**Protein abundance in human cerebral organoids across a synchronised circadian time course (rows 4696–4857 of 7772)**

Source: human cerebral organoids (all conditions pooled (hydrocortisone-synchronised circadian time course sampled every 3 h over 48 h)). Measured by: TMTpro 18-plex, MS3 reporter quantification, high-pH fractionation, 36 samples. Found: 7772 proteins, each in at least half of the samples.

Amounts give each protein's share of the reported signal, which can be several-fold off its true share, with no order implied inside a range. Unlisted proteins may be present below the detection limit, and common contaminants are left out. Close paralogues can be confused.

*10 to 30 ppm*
Symbol,Accession,Name
ABCD1,P33897,ATP-binding cassette sub-family D member 1
ABRACL,Q9P1F3,Costars family protein ABRACL
ADCY9,O60503,Adenylate cyclase type 9
ADGRL1,O94910,Adhesion G protein-coupled receptor L1
AGFG1,P52594,Arf-GAP domain and FG repeat-containing protein 1
AHDC1,Q5TGY3,Transcription factor Gibbin
ALG11,Q2TAA5,"GDP-Man:Man(3)GlcNAc(2)-PP-Dol alpha-1,2-mannosyltransferase"
ALG12,Q9BV10,"Dol-P-Man:Man(7)GlcNAc(2)-PP-Dol alpha-1,6-mannosyltransferase"
ANKRD13A,Q8IZ07,Ankyrin repeat domain-containing protein 13A
ANO3,Q9BYT9,Anoctamin-3
APAF1,O14727,Apoptotic protease-activating factor 1
ARG2,P78540,"Arginase-2, mitochondrial"
ATG9A,Q7Z3C6,Autophagy-related protein 9A
BARGIN,Q6ZT62,Bargin
BCL7A/BCL7B,Q4VC05,B-cell CLL/lymphoma 7 protein family member A
C19orf25,Q9UFG5,UPF0449 protein C19orf25
C19orf53,Q9UNZ5,Leydig cell tumor 10 kDa protein homolog
C1orf198,Q9H425,Uncharacterized protein C1orf198
C2orf49,Q9BVC5,Ashwin
C4B/C4A,P0C0L5,Complement C4-B
CAAP1,Q9H8G2,Caspase activity and apoptosis inhibitor 1
CANT1,Q8WVQ1,Soluble calcium-activated nucleotidase 1
CD46,P15529,Membrane cofactor protein
CD63,P08962,CD63 antigen
CDC34,P49427,Ubiquitin-conjugating enzyme E2 R1
CDK13,Q14004,Cyclin-dependent kinase 13
CDK17,Q00537,Cyclin-dependent kinase 17
CDKN2D,P55273,Cyclin-dependent kinase 4 inhibitor D
CELF3,Q5SZQ8,CUGBP Elav-like family member 3
CHD8,Q9HCK8,Chromodomain-helicase-DNA-binding protein 8
CHML,P26374,Rab proteins geranylgeranyltransferase component A 2
CUL7,Q14999,Cullin-7
CYBC1,Q9BQA9,Cytochrome b-245 chaperone 1
DAD1,P61803,Dolichyl-diphosphooligosaccharide--protein glycosyltransferase subunit DAD1
DNAJC2,Q99543,DnaJ homolog subfamily C member 2
DSG2,Q14126,Desmoglein-2
DYNC2H1,Q8NCM8,Cytoplasmic dynein 2 heavy chain 1
EHMT1,Q9H9B1,Histone-lysine N-methyltransferase EHMT1
ENDOD1,O94919,Endonuclease domain-containing 1 protein
ERBB4,Q15303,Receptor tyrosine-protein kinase erbB-4
F8A1,P23610,40-kDa huntingtin-associated protein
FCHSD2,O94868,F-BAR and double SH3 domains protein 2
FERRY3,Q9NQ89,Ferry endosomal RAB5 effector complex subunit 3
FGFR1OP2,Q9NVK5,FGFR1 oncogene partner 2
FLVCR1,Q9Y5Y0,Choline/ethanolamine transporter FLVCR1
FMC1,Q96HJ9,Protein FMC1 homolog
FOXRED1,Q96CU9,FAD-dependent oxidoreductase domain-containing protein 1
GATD1,Q8NB37,Glutamine amidotransferase-like class 1 domain-containing protein 1
GLUD2,P49448,"Glutamate dehydrogenase 2, mitochondrial"
GOSR1,O95249,Golgi SNAP receptor complex member 1
GRAMD4,Q6IC98,GRAM domain-containing protein 4
GRK6,P43250,G protein-coupled receptor kinase 6
GUCY1A2,P33402,Guanylate cyclase soluble subunit alpha-2
HACL1,Q9UJ83,2-hydroxyacyl-CoA lyase 1
HAUS3,Q68CZ6,HAUS augmin-like complex subunit 3
HDAC3,O15379,Histone deacetylase 3
HERC1,Q15751,Probable E3 ubiquitin-protein ligase HERC1
HMCES,Q96FZ2,Abasic site processing protein HMCES
HPCAL4,Q9UM19,Hippocalcin-like protein 4
IFI16,Q16666,Gamma-interferon-inducible protein 16
IFT22,Q9H7X7,Intraflagellar transport protein 22 homolog
IMP3,Q9NV31,U3 small nucleolar ribonucleoprotein protein IMP3
IMPDH1,P20839,Inosine-5'-monophosphate dehydrogenase 1
IRF2BP2,Q7Z5L9,Interferon regulatory factor 2-binding protein 2
IRF3,Q14653,Interferon regulatory factor 3
JMY,Q8N9B5,Junction-mediating and -regulatory protein
JUND,P17535,Transcription factor JunD
KDM2A,Q9Y2K7,Lysine-specific demethylase 2A
KIAA0930,Q6ICG6,Uncharacterized protein KIAA0930
LAMA2,P24043,Laminin subunit alpha-2
LDB1,Q86U70,LIM domain-binding protein 1
LSM4,Q9Y4Z0,U6 snRNA-associated Sm-like protein LSm4
LZTS1,Q9Y250,Leucine zipper putative tumor suppressor 1
MAP4K3,Q8IVH8,Mitogen-activated protein kinase kinase kinase kinase 3
MAPK15,Q8TD08,Mitogen-activated protein kinase 15
MBLAC1,A4D2B0,Metallo-beta-lactamase domain-containing protein 1
MDN1,Q9NU22,Midasin
MECR,Q9BV79,"Enoyl-[acyl-carrier-protein] reductase, mitochondrial"
MED16,Q9Y2X0,Mediator of RNA polymerase II transcription subunit 16
MED4,Q9NPJ6,Mediator of RNA polymerase II transcription subunit 4
MEN1,O00255,Menin
METTL2B/METTL2A,Q6P1Q9,tRNA N(3)-cytidine methyltransferase METTL2B
MIB1,Q86YT6,E3 ubiquitin-protein ligase MIB1
MIF4GD,A9UHW6,MIF4G domain-containing protein
MRAS,O14807,Ras-related protein M-Ras
MRPS14,O60783,Small ribosomal subunit protein uS14m
MRPS18A,Q9NVS2,Large ribosomal subunit protein mL66
MRPS35,P82673,Small ribosomal subunit protein mS35
MT3,P25713,Metallothionein-3
MTSS2,Q765P7,Protein MTSS 2
NCALD,P61601,Neurocalcin-delta
NCOR2,Q9Y618,Nuclear receptor corepressor 2
NEUROD2,Q15784,Neurogenic differentiation factor 2
NKRF,O15226,NF-kappa-B-repressing factor
NLGN4X/NLGN4Y,Q8N0W4,"Neuroligin-4, X-linked"
NOL8,Q76FK4,Nucleolar protein 8
OVCA2,Q8WZ82,Esterase OVCA2
P3H3,Q8IVL6,Prolyl 3-hydroxylase 3
PANK1,Q8TE04,Pantothenate kinase 1
PANK2,Q9BZ23,"Pantothenate kinase 2, mitochondrial"
PCDH19,Q8TAB3,Protocadherin-19
PCOLCE,Q15113,Procollagen C-endopeptidase enhancer 1
PGAP4,Q9BRR3,GPI-N-acetylgalactosamine transferase PGAP4
PIPSL,A2A3N6,Putative PIP5K1A and PSMD4-like protein
PJA1,Q8NG27,E3 ubiquitin-protein ligase Praja-1
PKP4,Q99569,Plakophilin-4
PLXNA4,Q9HCM2,Plexin-A4
POLR2D,O15514,DNA-directed RNA polymerase II subunit RPB4
PSMB8,P28062,Proteasome subunit beta type-8
PTDSS1,P48651,Phosphatidylserine synthase 1
PTK2B,Q14289,Protein-tyrosine kinase 2-beta
PTPRK,Q15262,Receptor-type tyrosine-protein phosphatase kappa
RAB9B,Q9NP90,Ras-related protein Rab-9B
RABGGTB,P53611,Geranylgeranyl transferase type-2 subunit beta
RBM8A,Q9Y5S9,RNA-binding protein 8A
RCL1,Q9Y2P8,RNA 3'-terminal phosphate cyclase-like protein
REEP6,Q96HR9,Receptor expression-enhancing protein 6
REL,Q04864,Proto-oncogene c-Rel
RIPK1,Q13546,Receptor-interacting serine/threonine-protein kinase 1
RNF25,Q96BH1,E3 ubiquitin-protein ligase RNF25
ROMO1,P60602,Reactive oxygen species modulator 1
RPIA,P49247,Ribose-5-phosphate isomerase
RRP9,O43818,U3 small nucleolar RNA-interacting protein 2
RRS1,Q15050,Ribosome biogenesis regulatory protein homolog
RSBN1L,Q6PCB5,Lysine-specific demethylase RSBN1L
RSPH1,Q8WYR4,Radial spoke head 1 homolog
RWDD1,Q9H446,RWD domain-containing protein 1
SC5D,O75845,Lathosterol oxidase
SFT2D3,Q587I9,Vesicle transport protein SFT2C
SLC34A3,Q8N130,Sodium-dependent phosphate transport protein 2C
SLC38A10,Q9HBR0,Solute carrier family 38 member 10
SLC39A10,Q9ULF5,Zinc transporter ZIP10
SLC39A14,Q15043,Metal cation symporter ZIP14
SLC9A7,Q96T83,Sodium/hydrogen exchanger 7
SMPDL3B,Q92485,Acid sphingomyelinase-like phosphodiesterase 3b
SNRNP27,Q8WVK2,U4/U6.U5 small nuclear ribonucleoprotein 27 kDa protein
SOX9/SOX8/SOX10,P48436,Transcription factor SOX-9
SPG21,Q9NZD8,Maspardin
SPRYD7,Q5W111,SPRY domain-containing protein 7
STXBP2,Q15833,Syntaxin-binding protein 2
SURF6,O75683,Surfeit locus protein 6
SYVN1,Q86TM6,E3 ubiquitin-protein ligase synoviolin
TAF9B,Q9HBM6,Transcription initiation factor TFIID subunit 9B
TAX1BP1,Q86VP1,Tax1-binding protein 1
TCTN3,Q6NUS6,Tectonic-3
TDRKH,Q9Y2W6,Tudor and KH domain-containing protein
TELO2,Q9Y4R8,Telomere length regulation protein TEL2 homolog
TENM2,Q9NT68,Teneurin-2
TMA16,Q96EY4,Translation machinery-associated protein 16
TMEFF1,Q8IYR6,Tomoregulin-1
TMEM65,Q6PI78,Transmembrane protein 65
TNFAIP8,O95379,Tumor necrosis factor alpha-induced protein 8
TNS3,Q68CZ2,Tensin-3
TRNAU1AP,Q9NX07,tRNA selenocysteine 1-associated protein 1
TSC22D4,Q9Y3Q8,TSC22 domain family protein 4
TUBGCP4,Q9UGJ1,Gamma-tubulin complex component 4
UBASH3B,Q8TF42,Ubiquitin-associated and SH3 domain-containing protein B
UCK1,Q9HA47,Uridine-cytidine kinase 1
WDR7,Q9Y4E6,WD repeat-containing protein 7
XIAP,P98170,E3 ubiquitin-protein ligase XIAP
YPEL5,P62699,Protein yippee-like 5
ZC3H13,Q5T200,Zinc finger CCCH domain-containing protein 13